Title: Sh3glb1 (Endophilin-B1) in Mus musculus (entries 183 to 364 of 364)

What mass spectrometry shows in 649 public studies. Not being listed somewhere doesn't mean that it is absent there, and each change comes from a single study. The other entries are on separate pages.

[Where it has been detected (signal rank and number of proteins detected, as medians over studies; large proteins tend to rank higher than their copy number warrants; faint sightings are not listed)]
• Neuro-2a cells: no. 2300 of 7200 (2 studies, 1100 to 3600)
• thoracic aorta: no. 2500 of 7900 (1 study)
• ventral tegmental area: no. 1600 of 3200 (1 study)
• NCU10K cells: no. 1700 of 3600 (1 study)
• mIMCD-3 cells: no. 2000 of 5100 (2 studies, 1800 to 2200)
• prefrontal cortex: no. 2100 of 5600 (4 studies, 1700 to 2300)
• brainstem: no. 2000 of 5000 (2 studies, 1600 to 2300)
• Pfa1 embryonic fibroblasts: no. 1200 of 1900 (1 study)
• bone marrow-derived macrophages (Mus musculus with Mycobacterium avium): no. 1300 of 2100 (1 study)
• brain endothelial cells: no. 1600 of 3100 (7 studies, 450 to 2600)
• colon: no. 1700 of 3700 (10 studies, middle half 1600 to 2000)
• forepaw: no. 1700 of 3500 (1 study)
• back skin: no. 1700 of 3600 (1 study)
• KPK cells: no. 1700 of 3700 (1 study)
• jejunum: no. 2400 of 6700 (2 studies, 1900 to 2800)
• bone marrow-derived dendritic cells: no. 1500 of 2900 (2 studies, 1500 to 1600)
• blood plasma: no. 1400 of 2400 (1 study)
• spleen T cells: no. 1700 of 3300 (1 study)
• skin: no. 1500 of 2700 (3 studies, 510 to 2100)
• cytotoxic T cells: no. 2400 of 6600 (5 studies, 1600 to 3000)
• lung adenocarcinoma cells: no. 2200 of 5500 (1 study)
• pancreatic epithelial cells: no. 2200 of 5400 (1 study)
• glomerulus: no. 1900 of 4200 (5 studies, 620 to 2100)
• neural retina: no. 2400 of 6200 (2 studies, 2000 to 2700)
• bone marrow-derived dendritic cells (Mus musculus with Murine coronavirus): no. 1500 of 2600 (1 study)
• CLU177 cells: no. 1900 of 4100 (1 study)
• fetal liver HSPCs: no. 1900 of 3800 (1 study)
• IMG microglial cells: no. 2700 of 7700 (2 studies, 2100 to 3200)
• lymph node T cells: no. 2600 of 7000 (1 study)
• embryonic cerebral cortex: no. 2400 of 6200 (2 studies, 2000 to 2800)
• heart infarct border zone: no. 1700 of 2900 (1 study)
• pancreas: no. 2700 of 7400 (2 studies, 2500 to 2800)
• mini-oocytes: no. 2400 of 6000 (1 study)
• reprogrammed hepatocytes: no. 1900 of 3800 (1 study)
• lymph node fibroblastic reticular cells: no. 1600 of 2800 (1 study)
• mesangial cells: no. 1900 of 3500 (1 study)
• embryo: no. 2300 of 5400 (2 studies, 2100 to 2500)
• spinal cord: no. 1800 of 3300 (3 studies, 1500 to 2200)
• circle of Willis: no. 2000 of 4000 (1 study)
• 1-cell embryo: no. 1600 of 2500 (1 study)
• distal colon: no. 2500 of 6000 (1 study)
• leukemia stem cells: no. 2500 of 6100 (2 studies)
• activated splenocytes: no. 2300 of 5000 (1 study)
• full-grown oocytes: no. 1800 of 3200 (2 studies, 1500 to 2100)
• gastric epithelial cells: no. 2100 of 4400 (1 study)
• Hoxb8-derived neutrophils: no. 2000 of 3900 (1 study)
• head: no. 2400 of 5800 (1 study)
• B16-F10 cells: no. 2800 of 7400 (1 study)
• γδT17 cells: no. 2500 of 6100 (1 study)
• proximal colon: no. 2500 of 5900 (1 study)
• neural progenitor cells: no. 2200 of 4600 (2 studies, 1200 to 3200)
• BMA3.1A7 cells: no. 2400 of 5500 (1 study)
• pulmonary artery smooth muscle cells: no. 1600 of 2200 (1 study)
• naive CD4+ T cells: no. 2100 of 4200 (2 studies, 1700 to 2600)
• thalamus: no. 3100 of 8800 (1 study)
• retina: no. 2200 of 4500 (9 studies, middle half 1800 to 2900)
• hippocampal CA pyramidal cell layer: no. 2000 of 3800 (1 study)
• colon epithelium (Mus musculus with Citrobacter rodentium): no. 2700 of 6300 (1 study)
• hepatocytes: no. 2900 of 7600 (3 studies, 2600 to 5100)
• pancreatic cancer organoids: no. 2400 of 5100 (1 study)
• RAW264.7 cells (Mus musculus with Streptococcus suis): no. 1800 of 2800 (1 study)
• sperm: no. 2300 of 4600 (2 studies, 1900 to 2700)
• Ba/F3 cells: no. 2500 of 5300 (2 studies, 1900 to 3000)
• hematopoietic progenitor cells: no. 2800 of 6600 (1 study)
• ML-1 cells: no. 2900 of 7000 (1 study)
• activated CD4+ T cells: no. 2300 of 4600 (2 studies, 1800 to 2900)
• prostate: no. 1900 of 3100 (2 studies, 1800 to 2000)
• ileum: no. 2700 of 6100 (1 study)
• granulosa cells: no. 2000 of 3200 (1 study)
• cecum: no. 2300 of 4200 (1 study)
• bone marrow pro/pre-B cells: no. 2300 of 4200 (1 study)
• oocytes: no. 2100 of 3600 (4 studies, 280 to 2700)
• induced regulatory T cells: no. 2200 of 3800 (1 study)
• ovary: no. 3000 of 6900 (2 studies, 2700 to 3300)
• intestinal epithelial cells: no. 3100 of 7300 (1 study)
• blastocyst: no. 2400 of 4400 (3 studies, 2400 to 2800)
• cortical cultures: no. 2400 of 4200 (1 study)
• morula: no. 2400 of 4300 (2 studies, 2000 to 2900)
• kidney: no. 2800 of 5800 (14 studies, middle half 2500 to 3100)
• dentate gyrus granule cell layer: no. 2300 of 3700 (1 study)
• E0771 cells: no. 2900 of 6000 (1 study)
• naive CD8+ T cells: no. 2600 of 4700 (2 studies, 2200 to 2900)
• blood progenitor cells: no. 3400 of 8300 (1 study)
• gastruloids: no. 2800 of 5500 (1 study)
• cortical cultures (Mus musculus with Human alphaherpesvirus 1): no. 2400 of 4100 (1 study)
• liver: no. 2900 of 5600 (56 studies, middle half 2100 to 3300)
• KP-1 cells: no. 2400 of 3600 (1 study)
• small intestine epithelium: no. 2600 of 4200 (2 studies, 1900 to 3300)
• kidney tubules: no. 3100 of 6100 (2 studies, 2700 to 3500)
• N9 microglia: no. 3300 of 6300 (1 study)
• embryonic stem cells: no. 3000 of 5000 (19 studies, middle half 2700 to 3200)
• T-cell blasts: no. 2700 of 4100 (1 study)
• natural killer cells: no. 2900 of 4600 (1 study)
• primary hepatocytes: no. 3000 of 4900 (2 studies, 2600 to 3300)
• MIN6 cells: no. 3200 of 5600 (2 studies, 1200 to 5200)
• LLC cells: no. 3200 of 5500 (1 study)
• B16 cells: no. 3300 of 5600 (1 study)
• small intestine: no. 3700 of 6000 (2 studies, 3300 to 4100)
• pluripotent stem cells: no. 4400 of 7000 (1 study)
• CGR8 cells: no. 4100 of 6000 (1 study)

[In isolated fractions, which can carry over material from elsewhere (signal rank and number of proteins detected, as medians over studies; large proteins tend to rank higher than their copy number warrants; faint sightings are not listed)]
• C2C12 cells, cytoplasm: no. 460 of 6900 (1 study)
• cortical neuron neurites, neurites: no. 650 of 4500 (1 study)
• iKras PDAC cells, OOPS organic phase: no. 510 of 2600 (1 study)
• cerebral cortex, synaptoneurosomes: no. 960 of 8600 (1 study)
• brain microvessels, microvascular fragments: no. 1100 of 9100 (1 study)
• lung, nuclear extract: no. 970 of 7400 (1 study)
• embryonic fibroblasts, membranes: no. 740 of 3700 (1 study)
• GT1-7 cells, light organelle pellet: no. 720 of 3500 (1 study)
• striatum, synaptosomes: no. 1100 of 7800 (1 study)
• GT1-7 cells, mitochondria: no. 750 of 3400 (1 study)
• iKras PDAC cells, RNA-bound proteins (OOPS interface): no. 610 of 2200 (1 study)
• bone marrow-derived dendritic cells, phagosomes: no. 640 of 2300 (1 study)
• primary myoblasts, cytoplasm: no. 930 of 3800 (1 study)
• gastrocnemius muscle, soluble fraction: no. 1100 of 4300 (1 study)
• bone marrow, membranes: no. 1600 of 8500 (1 study)
• cortical neuron soma, soma: no. 1400 of 5800 (1 study)
• heart, membranes: no. 1300 of 4900 (1 study)
• cerebral cortex, synaptosomes: no. 2000 of 8100 (1 study)
• kidney, nuclear extract: no. 1900 of 7200 (1 study)
• hippocampus, synaptosomes: no. 1900 of 6600 (2 studies, 1400 to 2300)
• hippocampus, cytosol: no. 2100 of 7800 (1 study)
• bone marrow, cytoplasm: no. 2000 of 7300 (1 study)

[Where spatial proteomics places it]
• cytoplasm: liver

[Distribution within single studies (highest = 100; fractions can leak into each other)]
• cultured microglia 100, microglia 40, BV-2 cells 36
• gonadal adipose tissue 100, subcutaneous white adipose tissue 93, heart 59, lung 58, down to small intestine 16
• fractions of neural stem cells: whole 100, cytosol 49, nucleus 45
• fractions of 4T1 cells: blebbisomes 100, large extracellular vesicles 47, small extracellular vesicles 26, 2800 g pellet 19, down to motile vesicles 13

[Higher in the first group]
• cochleae of male BALB/c mice vs cochleae of adult male BALB/c mice; neonatal vs normal-hearing adult: 1.9-fold (n=3)
• mouse embryonic stem cell-derived gastruloids; 96 h vs 0 h: 1.6-fold (n=3)
• mouse embryonic stem cell-derived gastruloids; 120 h vs 0 h: 1.9-fold (n=3)
• neutrophils differentiated from mouse Hoxb8 cells for 4 days vs mouse Hoxb8 cell-derived progenitors, before differentiation; day 4 neutrophils vs day 0 progenitors, control cells: 3.9-fold (n=3)
• immortalized bone-marrow-derived macrophages from mice; Pam3CSK4 priming then transfected Kdo2-lipid A vs untreated: 1.5-fold (n=3)
• immortalized bone-marrow-derived macrophages from mice; Pam3CSK4 priming then transfected lipid IVa vs untreated: 1.5-fold (n=3)
• cultured mouse keratinocytes co-cultured with dermal fibroblasts; Foxn1 overexpression vs GFP control, both in hypoxia: 1.6-fold
• kidney of adult mice; unilateral ureteral obstruction vs sham operation: 7.2-fold (n=5)
• mouse kidney medullary (KM) cells; ethanol vs untreated, in wild-type cells: 2.7-fold (n=3)
• liver of BALB/c nude mice; SEKI melanoma xenograft cachexia vs tumour-free controls, females: 1.4-fold (n=2)
• livers of adult female mice after 24 h fasting; hepatocyte Tsc1 knockout with RagA GTP vs wild type: 1.3-fold (n=4)
• cytoplasmic fraction of livers from 3-month-old C57BL/6 mice; hepatocyte-specific Atg7 knockout vs control: 2.5-fold
• mouse lung tumor-derived cells expressing Eml4-Alk variant 1; brigatinib vs DMSO: 3.2-fold (n=4)
• mouse lung tumor-derived cells expressing Eml4-Alk variant 1; lorlatinib vs DMSO: 2.4-fold (n=4)
• mouse macrophages in culture; Neisseria OMVs (50 µg/mL, 24 h) vs PBS: 1.6-fold (n=3)
• cultured primary mouse mast cells; IL-4 and IL-33 vs untreated: 1.6-fold (n=4)
• neocortex lysate of CD-1 mice; P0 vs E17: 1.8-fold (n=3)
• phagosomes isolated from RAW264.7 mouse macrophages; IFN-γ activation vs resting: 2-fold (n=3)
• flow-sorted splenic CD4+ T cells from Plasmodium chabaudi-infected mice at day 6 of infection; activated (CD11a-positive) vs control (CD11a-negative) CD4+ T cells, in wild-type mice: quantified only in WT activated (n=3)
• triceps muscle of mice; exercise training vs sedentary: 2-fold (n=5)

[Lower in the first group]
• mouse oocytes and preimplantation embryos; 8-cell embryo vs 4-cell embryo: 1.5-fold (n=3)
• secreted proteins in concentrated culture supernatant of mouse 9091 pancreatic cancer cells; trametinib plus nintedanib (3 days) vs untreated: 2.1-fold (n=3)
• secreted proteins in concentrated culture supernatant of mouse 9091 pancreatic cancer cells; trametinib plus nintedanib (7 days) vs untreated: 2.3-fold (n=3)
• B cells purified from lymph nodes of adult C57BL/6 mice; anti-IgM + IL-4 (40 h) vs naive: 1.5-fold (n=3)
• membrane fraction of bone marrow cells from INR leukemic mice cultured ex vivo; methyl beta-cyclodextrin (6 h) vs vehicle: 2.1-fold (n=3)
• flow-sorted bone marrow neutrophils of adult mice; Candida albicans infection (5 days) vs PBS injection: 2.3-fold (n=3)
• CD8 T cells from spleen of mice; Ant2 knockout vs wild type: quantified only in Wild type (n=5)
• EpCAM+ colonic epithelial cells sorted from distal colon of C57BL/6 mice; wild-type C. rodentium-attached cells (6 dpi) vs uninfected: 1.5-fold (n=3)
• EpCAM+ colonic epithelial cells sorted from distal colon of C57BL/6 mice; CRM12 C. rodentium-attached cells (6 dpi) vs uninfected: 1.6-fold (n=3)
• mouse embryonic fibroblasts and early iPSC colonies during reprogramming with Yamanaka factors; CYLD-deficient vs wild-type, day 4 of reprogramming: 1.8-fold (n=3)
• epididymal visceral white adipose tissue of mice; 4 weeks high-fat diet then 4 weeks chow vs 8 weeks regular chow: 1.6-fold (n=5)
• mouse HL-1 cardiomyocyte cells; hypoxia (10% O2) 24 h vs normoxia: 2.3-fold (n=3)
• mouse HL-1 cardiomyocyte cells; hypoxia (10% O2) 48 h vs normoxia: 2.2-fold (n=3)
• extracellular vesicles from J774 mouse macrophage cultures; Coxiella burnetii infection vs uninfected: 1.7-fold
• mouse embryonic fibroblast (MEF) cells; osmotic stress (sucrose 450 mosm/L, 24 h) vs control medium, both mock transfected: 2.6-fold (n=5)
• mouse embryonic fibroblast (MEF) cells; osmotic stress (sucrose 450 mosm/L, 24 h) vs control medium, both Bpgm knockdown: 2.4-fold (n=5)
• sorted blood reticulocytes of mice; Maea conditional knockout (Vav1-Cre) vs wild type: 1.3-fold (n=2)

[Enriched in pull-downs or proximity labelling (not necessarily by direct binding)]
• streptavidin pull-downs from brainstem of adult mice; TH-Cre;Rosa26-TurboID biotinylated-protein pull-down vs wild-type without TurboID: quantified only in TurboID mice (n=3)
• streptavidin pull-downs of biotin-tetrazine clicked proteins from mouse DC2.4 dendritic cells; 10 µM sterculic acid vs vehicle, no LPS: 2.8-fold (n=3)
• streptavidin pull-downs of biotin-tetrazine clicked proteins from mouse DC2.4 dendritic cells; 10 µM sterculic acid vs vehicle, both after 100 ng/mL LPS for 24 h: 2.6-fold (n=3)
• anti-FLAG pull-downs from Atg7 knockout mouse embryonic fibroblasts; ATG7(1) pull-down vs empty vector pull-down: 2.7-fold (n=3)
• anti-HA lysosome immunoprecipitates from mouse Neuro-2a neuroblastoma cells; TMEM192-3xHA anti-HA LysoIP vs untagged background, cells expressing human APOE4: 15-fold (n=3)

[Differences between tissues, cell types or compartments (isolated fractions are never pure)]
• extracellular vesicles from mouse 4T1 breast cancer cells; MoVes vs large EVs: 3.9-fold lower (n=3)
• Mus musculus; brain capillary fraction vs whole brain lysate: 1.7-fold lower (n=4)
• Mus musculus; isolated brain endothelial cells vs full brain tissue: 2.2-fold higher (n=4)
• Mus musculus; GFP-positive interneurons vs GFP-negative cells, both from sham mice: 2-fold lower (n=6)
• Mus musculus; kidney vs brain: 1.6-fold lower (n=2)
• Mus musculus nuclear extract; kidney vs liver, ZT7: 1.7-fold higher (n=3)
• Mus musculus; liver vs brain: 1.7-fold lower (n=2)
• Mus musculus nuclear extract; lung vs liver, ZT7: 4.3-fold higher (n=3)
• Mus musculus nuclear extract; lung vs liver, ZT10: 2.8-fold higher (n=3)
• Mus musculus; mesangial cells vs endothelial cells: 1.6-fold lower (n=5)
• mouse neural stem cells; nucleus vs whole cell input: 2.1-fold lower (n=4)
• Mus musculus; sorted mast cells vs total peritoneal exudate cells: 2.2-fold lower (n=6)
• Mus musculus; thymus vs spleen: 1.5-fold lower (n=3)